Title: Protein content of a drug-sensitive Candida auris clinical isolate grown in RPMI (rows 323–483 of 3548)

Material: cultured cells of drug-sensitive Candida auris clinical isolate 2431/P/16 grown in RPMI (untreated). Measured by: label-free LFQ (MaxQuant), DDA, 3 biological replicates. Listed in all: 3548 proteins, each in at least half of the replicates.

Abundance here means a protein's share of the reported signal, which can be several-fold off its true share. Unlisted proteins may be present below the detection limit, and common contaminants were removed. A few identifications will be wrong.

{"gene": "B9J08_000075", "accession": "A0A2H1A2E4", "description": "Inosine-5-monophosphate dehydrogenase", "abundance (%)": 0.051, "detected in": "3/3"}
{"gene": "B9J08_004993", "accession": "A0A2H0ZCE2", "description": "Aspartate--tRNA ligase", "abundance (%)": 0.051, "detected in": "3/3"}
{"gene": "B9J08_001809", "accession": "A0A2H0ZYJ8", "description": "Uncharacterized protein", "abundance (%)": 0.051, "detected in": "3/3"}
{"gene": "B9J08_001382", "accession": "A0A2H1A1S8", "description": "Inhibitor I9 domain-containing protein", "abundance (%)": 0.051, "detected in": "3/3"}
{"gene": "NCP1", "accession": "A0A2H0ZGC5", "description": "NADPH--cytochrome P450 reductase", "abundance (%)": 0.05, "detected in": "3/3"}
{"gene": "B9J08_001418", "accession": "A0A2H1A2W7", "description": "glucan 1,3-beta-glucosidase", "abundance (%)": 0.05, "detected in": "3/3"}
{"gene": "B9J08_004489", "accession": "A0A2H0ZFQ6", "description": "Coatomer subunit gamma", "abundance (%)": 0.05, "detected in": "3/3"}
{"gene": "B9J08_005132", "accession": "A0A2H0ZCT3", "description": "60S ribosomal export protein NMD3", "abundance (%)": 0.05, "detected in": "3/3"}
{"gene": "B9J08_005385", "accession": "A0A2H0ZEP1", "description": "RRM domain-containing protein", "abundance (%)": 0.05, "detected in": "3/3"}
{"gene": "OLA1", "accession": "A0A2H0ZGI4", "description": "Obg-like ATPase 1", "abundance (%)": 0.049, "detected in": "3/3"}
{"gene": "B9J08_001156", "accession": "A0A2H0ZZX3", "description": "Glutamyl-tRNA synthetase", "abundance (%)": 0.049, "detected in": "3/3"}
{"gene": "B9J08_002234", "accession": "A0A2H0ZWT5", "description": "Uncharacterized protein", "abundance (%)": 0.049, "detected in": "3/3"}
{"gene": "B9J08_003339", "accession": "A0A2H0ZN31", "description": "Peptide-methionine (S)-S-oxide reductase", "abundance (%)": 0.049, "detected in": "3/3"}
{"gene": "B9J08_000517", "accession": "A0A2H1A546", "description": "Uncharacterized protein", "abundance (%)": 0.049, "detected in": "3/3"}
{"gene": "B9J08_000003", "accession": "A0A2H1A283", "description": "Uncharacterized protein", "abundance (%)": 0.049, "detected in": "3/3"}
{"gene": "B9J08_003564", "accession": "A0A2H0ZMT9", "description": "Uncharacterized protein", "abundance (%)": 0.049, "detected in": "3/3"}
{"gene": "B9J08_004432", "accession": "A0A2H0ZIZ9", "description": "Uncharacterized protein", "abundance (%)": 0.049, "detected in": "3/3"}
{"gene": "B9J08_005103", "accession": "A0A2H0ZCQ2", "description": "Mitochondrial 2-oxodicarboxylate carrier 2", "abundance (%)": 0.048, "detected in": "3/3"}
{"gene": "B9J08_003894", "accession": "A0A2H0ZUQ3", "description": "Protein-synthesizing GTPase", "abundance (%)": 0.048, "detected in": "3/3"}
{"gene": "B9J08_002261", "accession": "A0A2H0ZUW9", "description": "MARVEL domain-containing protein", "abundance (%)": 0.048, "detected in": "3/3"}
{"gene": "ALA1", "accession": "A0A2H1A0Z8", "description": "Alanine--tRNA ligase", "abundance (%)": 0.048, "detected in": "3/3"}
{"gene": "B9J08_004046", "accession": "A0A2H0ZP57", "description": "GPI ethanolamine phosphate transferase 1", "abundance (%)": 0.048, "detected in": "3/3"}
{"gene": "B9J08_004969", "accession": "A0A2H0ZCB4", "description": "TPR_REGION domain-containing protein", "abundance (%)": 0.048, "detected in": "3/3"}
{"gene": "B9J08_003125", "accession": "A0A2H0ZLN6", "description": "Farnesyl pyrophosphate synthase", "abundance (%)": 0.048, "detected in": "3/3"}
{"gene": "B9J08_004158", "accession": "A0A2H0ZJ61", "description": "6,7-dimethyl-8-ribityllumazine synthase", "abundance (%)": 0.048, "detected in": "3/3"}
{"gene": "B9J08_001178", "accession": "A0A2H1A178", "description": "Uncharacterized protein", "abundance (%)": 0.047, "detected in": "3/3"}
{"gene": "B9J08_001878", "accession": "A0A2H1A012", "description": "Lysine--tRNA ligase", "abundance (%)": 0.046, "detected in": "3/3"}
{"gene": "B9J08_001803", "accession": "A0A2H0ZRK0", "description": "Histone-glutamine methyltransferase", "abundance (%)": 0.046, "detected in": "3/3"}
{"gene": "B9J08_002568", "accession": "A0A2H0ZW22", "description": "PROTEASOME_ALPHA_1 domain-containing protein", "abundance (%)": 0.046, "detected in": "3/3"}
{"gene": "B9J08_000810", "accession": "A0A2H1A4C7", "description": "Actin-related protein 2/3 complex subunit 5", "abundance (%)": 0.046, "detected in": "3/3"}
{"gene": "B9J08_004464", "accession": "A0A2H0ZJ72", "description": "Rho GDP-dissociation inhibitor", "abundance (%)": 0.046, "detected in": "3/3"}
{"gene": "B9J08_005573", "accession": "A0A2H0ZBW2", "description": "Uncharacterized protein", "abundance (%)": 0.045, "detected in": "3/3"}
{"gene": "B9J08_000983", "accession": "A0A2H1A4V1", "description": "MICOS complex subunit MIC10", "abundance (%)": 0.045, "detected in": "3/3"}
{"gene": "B9J08_003956", "accession": "A0A2H0ZQ33", "description": "Uncharacterized protein", "abundance (%)": 0.045, "detected in": "3/3"}
{"gene": "B9J08_003041", "accession": "A0A2H0ZLE9", "description": "Uncharacterized protein", "abundance (%)": 0.045, "detected in": "3/3"}
{"gene": "B9J08_002112", "accession": "A0A2H0ZXM8", "description": "Mitochondrial import inner membrane translocase subunit TIM9", "abundance (%)": 0.045, "detected in": "3/3"}
{"gene": "B9J08_003677", "accession": "A0A2H0ZN64", "description": "40S ribosomal protein S23", "abundance (%)": 0.045, "detected in": "3/3"}
{"gene": "B9J08_001005", "accession": "A0A2H1A6J9", "description": "V-type proton ATPase subunit E", "abundance (%)": 0.045, "detected in": "3/3"}
{"gene": "B9J08_004916", "accession": "A0A2H0ZC50", "description": "Spermidine synthase", "abundance (%)": 0.045, "detected in": "3/3"}
{"gene": "B9J08_002759", "accession": "A0A2H0ZSK5", "description": "NADH dehydrogenase (Quinone), G subunit", "abundance (%)": 0.045, "detected in": "3/3"}
{"gene": "B9J08_002108", "accession": "A0A2H0ZWF0", "description": "Uncharacterized protein", "abundance (%)": 0.045, "detected in": "3/3"}
{"gene": "B9J08_001416", "accession": "A0A2H1A1Y0", "description": "Actin-binding protein", "abundance (%)": 0.045, "detected in": "3/3"}
{"gene": "B9J08_000459", "accession": "A0A2H1A800", "description": "Uncharacterized protein", "abundance (%)": 0.045, "detected in": "3/3"}
{"gene": "B9J08_000444", "accession": "A0A2H1A3A4", "description": "SEC14 cytosolic factor", "abundance (%)": 0.044, "detected in": "3/3"}
{"gene": "B9J08_000269", "accession": "A0A2H1A7G4", "description": "Cell division control protein 42 homolog", "abundance (%)": 0.044, "detected in": "3/3"}
{"gene": "B9J08_000142", "accession": "A0A2H1A734", "description": "40S ribosomal protein S26", "abundance (%)": 0.044, "detected in": "3/3"}
{"gene": "B9J08_004300", "accession": "A0A2H0ZIL3", "description": "RNB domain-containing protein", "abundance (%)": 0.044, "detected in": "3/3"}
{"gene": "B9J08_003926", "accession": "A0A2H0ZPZ4", "description": "ATP synthase subunit K, mitochondrial", "abundance (%)": 0.044, "detected in": "3/3"}
{"gene": "B9J08_003118", "accession": "A0A2H0ZTK5", "description": "Eukaryotic translation initiation factor eIF-1", "abundance (%)": 0.044, "detected in": "3/3"}
{"gene": "B9J08_003300", "accession": "A0A2H0ZSR2", "description": "NADH:ubiquinone oxidoreductase 30kDa subunit domain-containing protein", "abundance (%)": 0.044, "detected in": "3/3"}
{"gene": "B9J08_001177", "accession": "A0A2H1A160", "description": "Uncharacterized protein", "abundance (%)": 0.044, "detected in": "3/3"}
{"gene": "B9J08_000603", "accession": "A0A2H1A5D3", "description": "PRA1 family protein", "abundance (%)": 0.043, "detected in": "3/3"}
{"gene": "B9J08_005283", "accession": "A0A2H0ZD80", "description": "Protein YOP1", "abundance (%)": 0.043, "detected in": "3/3"}
{"gene": "B9J08_000755", "accession": "A0A2H1A465", "description": "homoisocitrate dehydrogenase", "abundance (%)": 0.043, "detected in": "3/3"}
{"gene": "B9J08_000780", "accession": "A0A2H1A472", "description": "3-hydroxyisobutyryl-CoA hydrolase, mitochondrial", "abundance (%)": 0.043, "detected in": "3/3"}
{"gene": "B9J08_003651", "accession": "A0A2H0ZN29", "description": "Uncharacterized protein", "abundance (%)": 0.043, "detected in": "3/3"}
{"gene": "B9J08_002223", "accession": "A0A2H1A1B6", "description": "Small GTP-binding protein", "abundance (%)": 0.043, "detected in": "3/3"}
{"gene": "B9J08_003662", "accession": "A0A2H0ZTM4", "description": "Dipeptidyl peptidase 3", "abundance (%)": 0.043, "detected in": "3/3"}
{"gene": "B9J08_005459", "accession": "A0A2H0ZDS9", "description": "DNA damage-binding protein CMR1", "abundance (%)": 0.043, "detected in": "3/3"}
{"gene": "B9J08_002411", "accession": "A0A2H0ZXA0", "description": "Dolichyl-diphosphooligosaccharide--protein glycosyltransferase subunit 1", "abundance (%)": 0.043, "detected in": "3/3"}
{"gene": "B9J08_000140", "accession": "A0A2H1A2M0", "description": "Cytochrome c oxidase subunit", "abundance (%)": 0.042, "detected in": "3/3"}
{"gene": "B9J08_004653", "accession": "A0A2H0ZG64", "description": "Actin-related protein 2", "abundance (%)": 0.042, "detected in": "3/3"}
{"gene": "B9J08_002786", "accession": "A0A2H0ZLJ5", "description": "Ribosomal protein L7/L12", "abundance (%)": 0.042, "detected in": "3/3"}
{"gene": "B9J08_003205", "accession": "A0A2H0ZLU7", "description": "Saccharopine dehydrogenase", "abundance (%)": 0.042, "detected in": "3/3"}
{"gene": "B9J08_005165", "accession": "A0A2H0ZDQ4", "description": "Protein transporter SEC61 subunit alpha", "abundance (%)": 0.042, "detected in": "3/3"}
{"gene": "B9J08_001871", "accession": "A0A2H0ZQB3", "description": "Eukaryotic translation initiation factor 4C", "abundance (%)": 0.042, "detected in": "3/3"}
{"gene": "B9J08_002639", "accession": "A0A2H0ZKB5", "description": "NADH dehydrogenase [ubiquinone] 1 alpha subcomplex subunit", "abundance (%)": 0.042, "detected in": "3/3"}
{"gene": "B9J08_001039", "accession": "A0A2H1A615", "description": "TIGR01456 family HAD hydrolase", "abundance (%)": 0.042, "detected in": "3/3"}
{"gene": "B9J08_004091", "accession": "A0A2H0ZPA4", "description": "NADH-ubiquinone oxidoreductase", "abundance (%)": 0.042, "detected in": "3/3"}
{"gene": "B9J08_001276", "accession": "A0A2H1A1F5", "description": "RRM domain-containing protein", "abundance (%)": 0.042, "detected in": "3/3"}
{"gene": "B9J08_005304", "accession": "A0A2H0ZDC7", "description": "Dolichyl-diphosphooligosaccharide--protein glycosyltransferase subunit WBP1", "abundance (%)": 0.042, "detected in": "3/3"}
{"gene": "B9J08_004225", "accession": "A0A2H0ZJD2", "description": "Adenylosuccinate synthetase", "abundance (%)": 0.042, "detected in": "3/3"}
{"gene": "B9J08_002732", "accession": "A0A2H0ZR04", "description": "Glycolipid transfer protein domain-containing protein", "abundance (%)": 0.042, "detected in": "3/3"}
{"gene": "B9J08_000015", "accession": "A0A2H1A6S1", "description": "Homocitrate synthase", "abundance (%)": 0.041, "detected in": "3/3"}
{"gene": "B9J08_000383", "accession": "A0A2H1A7T2", "description": "Glucose-signaling factor 2", "abundance (%)": 0.041, "detected in": "3/3"}
{"gene": "B9J08_002268", "accession": "A0A2H0ZUZ0", "description": "PROTEASOME_ALPHA_1 domain-containing protein", "abundance (%)": 0.041, "detected in": "3/3"}
{"gene": "B9J08_001533", "accession": "A0A2H0ZXR1", "description": "Aldedh domain-containing protein", "abundance (%)": 0.041, "detected in": "3/3"}
{"gene": "B9J08_005188", "accession": "A0A2H0ZCZ3", "description": "MIF4G domain-containing protein", "abundance (%)": 0.041, "detected in": "3/3"}
{"gene": "B9J08_004385", "accession": "A0A2H0ZIU1", "description": "W2 domain-containing protein", "abundance (%)": 0.041, "detected in": "3/3"}
{"gene": "B9J08_002406", "accession": "A0A2H0ZVE0", "description": "Proteasome endopeptidase complex", "abundance (%)": 0.041, "detected in": "3/3"}
{"gene": "B9J08_003998", "accession": "A0A2H0ZQ92", "description": "Acetyl-coenzyme A synthetase", "abundance (%)": 0.041, "detected in": "3/3"}
{"gene": "B9J08_003215", "accession": "A0A2H0ZLV7", "description": "NADH-cytochrome b5 reductase", "abundance (%)": 0.041, "detected in": "3/3"}
{"gene": "B9J08_003360", "accession": "A0A2H0ZN85", "description": "Uncharacterized protein", "abundance (%)": 0.041, "detected in": "3/3"}
{"gene": "B9J08_002919", "accession": "A0A2H0ZL35", "description": "Malate synthase", "abundance (%)": 0.041, "detected in": "3/3"}
{"gene": "B9J08_003131", "accession": "A0A2H0ZLN1", "description": "RPOL4c domain-containing protein", "abundance (%)": 0.041, "detected in": "3/3"}
{"gene": "B9J08_005237", "accession": "A0A2H0ZE24", "description": "RNA polymerase II degradation factor 1", "abundance (%)": 0.041, "detected in": "3/3"}
{"gene": "B9J08_004648", "accession": "A0A2H0ZG59", "description": "Type VII secretion-associated serine protease mycosin", "abundance (%)": 0.04, "detected in": "3/3"}
{"gene": "B9J08_003180", "accession": "A0A2H0ZLU3", "description": "Isocitrate dehydrogenase", "abundance (%)": 0.04, "detected in": "3/3"}
{"gene": "B9J08_003787", "accession": "A0A2H0ZNG1", "description": "Proteasome subunit beta type-3", "abundance (%)": 0.04, "detected in": "3/3"}
{"gene": "B9J08_003395", "accession": "A0A2H0ZMF1", "description": "Uncharacterized protein", "abundance (%)": 0.04, "detected in": "2/3"}
{"gene": "B9J08_000766", "accession": "A0A2H1A473", "description": "Aspartate transaminase", "abundance (%)": 0.04, "detected in": "3/3"}
{"gene": "B9J08_003218", "accession": "A0A2H0ZMU0", "description": "BAR domain-containing protein", "abundance (%)": 0.04, "detected in": "3/3"}
{"gene": "B9J08_001106", "accession": "A0A2H1A0X9", "description": "Thioredoxin domain-containing protein", "abundance (%)": 0.04, "detected in": "3/3"}
{"gene": "B9J08_002780", "accession": "A0A2H0ZR54", "description": "D-lactate dehydrogenase [cytochrome] 2, mitochondrial", "abundance (%)": 0.039, "detected in": "3/3"}
{"gene": "B9J08_000465", "accession": "A0A2H1A8X8", "description": "Chorismate synthase", "abundance (%)": 0.039, "detected in": "3/3"}
{"gene": "B9J08_003725", "accession": "A0A2H0ZNA6", "description": "Uncharacterized protein", "abundance (%)": 0.039, "detected in": "3/3"}
{"gene": "B9J08_005134", "accession": "A0A2H0ZEI9", "description": "6-phosphogluconolactonase-like protein", "abundance (%)": 0.039, "detected in": "3/3"}
{"gene": "B9J08_002429", "accession": "A0A2H0ZVG5", "description": "Asparagine synthase (glutamine-hydrolyzing)", "abundance (%)": 0.039, "detected in": "3/3"}
{"gene": "B9J08_001902", "accession": "A0A2H0ZYS7", "description": "Coatomer subunit alpha", "abundance (%)": 0.039, "detected in": "3/3"}
{"gene": "B9J08_003122", "accession": "A0A2H0ZLM0", "description": "NADH dehydrogenase [ubiquinone] flavoprotein 1, mitochondrial", "abundance (%)": 0.039, "detected in": "3/3"}
{"gene": "B9J08_001944", "accession": "A0A2H0ZZ22", "description": "Acyl-protein thioesterase 1", "abundance (%)": 0.039, "detected in": "3/3"}
{"gene": "B9J08_001674", "accession": "A0A2H0ZY53", "description": "Nucleolar protein 58", "abundance (%)": 0.039, "detected in": "3/3"}
{"gene": "B9J08_001413", "accession": "A0A2H1A1W1", "description": "Tyrosine--tRNA ligase", "abundance (%)": 0.038, "detected in": "3/3"}
{"gene": "B9J08_003673", "accession": "A0A2H0ZTM3", "description": "Dolichyl-diphosphooligosaccharide--protein glycosyltransferase subunit 2", "abundance (%)": 0.038, "detected in": "3/3"}
{"gene": "B9J08_002995", "accession": "A0A2H0ZLB8", "description": "Adenylyl-sulfate kinase", "abundance (%)": 0.038, "detected in": "3/3"}
{"gene": "B9J08_005084", "accession": "A0A2H0ZDL3", "description": "Importin N-terminal domain-containing protein", "abundance (%)": 0.038, "detected in": "3/3"}
{"gene": "B9J08_001566", "accession": "A0A2H1A0P0", "description": "Uncharacterized protein", "abundance (%)": 0.038, "detected in": "3/3"}
{"gene": "B9J08_000143", "accession": "A0A2H1A743", "description": "Cytochrome c oxidase subunit 4, mitochondrial", "abundance (%)": 0.038, "detected in": "3/3"}
{"gene": "B9J08_001484", "accession": "A0A2H1A258", "description": "3-ketoacyl-CoA thiolase B, peroxisomal", "abundance (%)": 0.037, "detected in": "3/3"}
{"gene": "B9J08_003791", "accession": "A0A2H0ZNL2", "description": "Serine hydroxymethyltransferase", "abundance (%)": 0.037, "detected in": "3/3"}
{"gene": "B9J08_001188", "accession": "A0A2H1A111", "description": "Suf domain-containing protein", "abundance (%)": 0.037, "detected in": "3/3"}
{"gene": "B9J08_002307", "accession": "A0A2H0ZWY7", "description": "Cap-associated protein CAF20", "abundance (%)": 0.037, "detected in": "3/3"}
{"gene": "B9J08_000397", "accession": "A0A2H1A7U1", "description": "Peroxisomal biogenesis factor 11", "abundance (%)": 0.037, "detected in": "3/3"}
{"gene": "B9J08_002548", "accession": "A0A2H0ZVZ8", "description": "Coatomer subunit delta", "abundance (%)": 0.037, "detected in": "3/3"}
{"gene": "B9J08_003103", "accession": "A0A2H0ZMI0", "description": "Phosphoserine transaminase", "abundance (%)": 0.037, "detected in": "3/3"}
{"gene": "B9J08_004932", "accession": "A0A2H0ZC73", "description": "RuvB-like helicase", "abundance (%)": 0.037, "detected in": "3/3"}
{"gene": "B9J08_003478", "accession": "A0A2H0ZMM5", "description": "Actin-related protein 2/3 complex subunit 4", "abundance (%)": 0.037, "detected in": "3/3"}
{"gene": "B9J08_005355", "accession": "A0A2H0ZDF5", "description": "NADH dehydrogenase [ubiquinone] iron-sulfur protein 4, mitochondrial", "abundance (%)": 0.036, "detected in": "3/3"}
{"gene": "B9J08_001739", "accession": "A0A2H0ZPZ5", "description": "Ran GTPase-activating protein 1", "abundance (%)": 0.036, "detected in": "3/3"}
{"gene": "B9J08_003246", "accession": "A0A2H0ZLZ3", "description": "Complex 1 LYR protein domain-containing protein", "abundance (%)": 0.036, "detected in": "3/3"}
{"gene": "B9J08_002203", "accession": "A0A2H0ZXX9", "description": "F-actin-capping protein subunit beta", "abundance (%)": 0.036, "detected in": "3/3"}
{"gene": "B9J08_001365", "accession": "A0A2H0ZZE5", "description": "Uncharacterized protein", "abundance (%)": 0.036, "detected in": "3/3"}
{"gene": "B9J08_000867", "accession": "A0A2H1A667", "description": "V-type proton ATPase subunit F", "abundance (%)": 0.036, "detected in": "3/3"}
{"gene": "B9J08_003622", "accession": "A0A2H0ZN05", "description": "SHSP domain-containing protein", "abundance (%)": 0.036, "detected in": "3/3"}
{"gene": "B9J08_004965", "accession": "A0A2H0ZFA0", "description": "Ribonucleoside-diphosphate reductase small chain", "abundance (%)": 0.036, "detected in": "3/3"}
{"gene": "B9J08_001392", "accession": "A0A2H1A1T9", "description": "Mitochondrial import inner membrane translocase subunit TIM10", "abundance (%)": 0.036, "detected in": "3/3"}
{"gene": "B9J08_000681", "accession": "A0A2H1A5M1", "description": "Dolichyl-phosphate-mannose--protein mannosyltransferase", "abundance (%)": 0.036, "detected in": "3/3"}
{"gene": "B9J08_002124", "accession": "A0A2H0ZWI4", "description": "ATP-dependent RNA helicase DED1", "abundance (%)": 0.036, "detected in": "3/3"}
{"gene": "B9J08_001577", "accession": "A0A2H1A0R5", "description": "Protein SVP26", "abundance (%)": 0.036, "detected in": "3/3"}
{"gene": "B9J08_001176", "accession": "A0A2H1A193", "description": "Phenylalanyl-tRNA synthetase beta subunit", "abundance (%)": 0.036, "detected in": "3/3"}
{"gene": "B9J08_004868", "accession": "A0A2H0ZGT0", "description": "tRNA ligase", "abundance (%)": 0.036, "detected in": "3/3"}
{"gene": "B9J08_000625", "accession": "A0A2H1A5F1", "description": "Succinate dehydrogenase [ubiquinone] cytochrome b small subunit", "abundance (%)": 0.035, "detected in": "3/3"}
{"gene": "B9J08_002044", "accession": "A0A2H0ZW77", "description": "CCA tRNA nucleotidyltransferase, mitochondrial", "abundance (%)": 0.035, "detected in": "3/3"}
{"gene": "B9J08_005089", "accession": "A0A2H0ZCN7", "description": "Uncharacterized protein", "abundance (%)": 0.035, "detected in": "3/3"}
{"gene": "B9J08_002918", "accession": "A0A2H0ZL30", "description": "sphingolipid C(9)-methyltransferase", "abundance (%)": 0.035, "detected in": "3/3"}
{"gene": "B9J08_002791", "accession": "A0A2H0ZKP6", "description": "2,3-diketo-5-methylthio-1-phosphopentane phosphatase", "abundance (%)": 0.035, "detected in": "3/3"}
{"gene": "B9J08_005501", "accession": "A0A2H0ZDU5", "description": "Mitochondrial GTP/GDP carrier protein 1", "abundance (%)": 0.035, "detected in": "3/3"}
{"gene": "B9J08_001033", "accession": "A0A2H1A7L1", "description": "PEP-CTERM system TPR-repeat lipoprotein", "abundance (%)": 0.035, "detected in": "3/3"}
{"gene": "B9J08_000236", "accession": "A0A2H1A8G1", "description": "J domain-containing protein", "abundance (%)": 0.035, "detected in": "3/3"}
{"gene": "B9J08_001799", "accession": "A0A2H0ZYI7", "description": "Glycerol-3-phosphate dehydrogenase", "abundance (%)": 0.035, "detected in": "3/3"}
{"gene": "B9J08_002273", "accession": "A0A2H0ZV05", "description": "Prohibitin", "abundance (%)": 0.034, "detected in": "3/3"}
{"gene": "B9J08_005368", "accession": "A0A2H0ZDF7", "description": "Chaperone DnaJ", "abundance (%)": 0.034, "detected in": "3/3"}
{"gene": "B9J08_004506", "accession": "A0A2H0ZGP0", "description": "Protein PBDC1 homolog", "abundance (%)": 0.034, "detected in": "3/3"}
{"gene": "B9J08_002746", "accession": "A0A2H0ZLF2", "description": "Nucleolar protein 56", "abundance (%)": 0.034, "detected in": "3/3"}
{"gene": "B9J08_001823", "accession": "A0A2H0ZYM8", "description": "Arp2/3 complex 34 kDa subunit", "abundance (%)": 0.034, "detected in": "3/3"}
{"gene": "B9J08_003079", "accession": "A0A2H0ZLI1", "description": "Uncharacterized protein", "abundance (%)": 0.034, "detected in": "3/3"}
{"gene": "B9J08_002448", "accession": "A0A2H0ZVH9", "description": "Zn(2)-C6 fungal-type domain-containing protein", "abundance (%)": 0.034, "detected in": "3/3"}
{"gene": "ARO1", "accession": "A0A2H0ZW78", "description": "Pentafunctional AROM polypeptide", "abundance (%)": 0.033, "detected in": "3/3"}
{"gene": "B9J08_002699", "accession": "A0A2H0ZKE4", "description": "V-type proton ATPase subunit H", "abundance (%)": 0.033, "detected in": "3/3"}
{"gene": "B9J08_005542", "accession": "A0A2H0ZC08", "description": "DNA-binding protein, 42 kDa", "abundance (%)": 0.033, "detected in": "3/3"}
{"gene": "B9J08_002323", "accession": "A0A2H0ZVD5", "description": "Septin-type G domain-containing protein", "abundance (%)": 0.033, "detected in": "3/3"}
{"gene": "B9J08_002778", "accession": "A0A2H0ZKM9", "description": "Threonyl-tRNA synthetase", "abundance (%)": 0.033, "detected in": "3/3"}
{"gene": "B9J08_002826", "accession": "A0A2H0ZKS6", "description": "Valyl-tRNA synthetase", "abundance (%)": 0.033, "detected in": "3/3"}
{"gene": "B9J08_005510", "accession": "A0A2H0ZDV4", "description": "Ribonucloprotein", "abundance (%)": 0.033, "detected in": "3/3"}
{"gene": "B9J08_003954", "accession": "A0A2H0ZUN1", "description": "Uncharacterized protein", "abundance (%)": 0.033, "detected in": "3/3"}
{"gene": "B9J08_000775", "accession": "A0A2H1A471", "description": "Trehalose-phosphatase", "abundance (%)": 0.033, "detected in": "3/3"}
{"gene": "B9J08_003437", "accession": "A0A2H0ZMJ4", "description": "Thioredoxin domain-containing protein", "abundance (%)": 0.033, "detected in": "3/3"}
{"gene": "B9J08_002116", "accession": "A0A2H0ZPR3", "description": "Asparaginyl-tRNA synthetase", "abundance (%)": 0.033, "detected in": "3/3"}
{"gene": "B9J08_001624", "accession": "A0A2H0ZY03", "description": "Isoleucyl-tRNA synthetase", "abundance (%)": 0.033, "detected in": "3/3"}
{"gene": "B9J08_004572", "accession": "A0A2H0ZFX8", "description": "Carboxypeptidase", "abundance (%)": 0.033, "detected in": "3/3"}
{"gene": "B9J08_000589", "accession": "A0A2H1A5C0", "description": "Dolichol-phosphate mannosyltransferase subunit 1", "abundance (%)": 0.033, "detected in": "3/3"}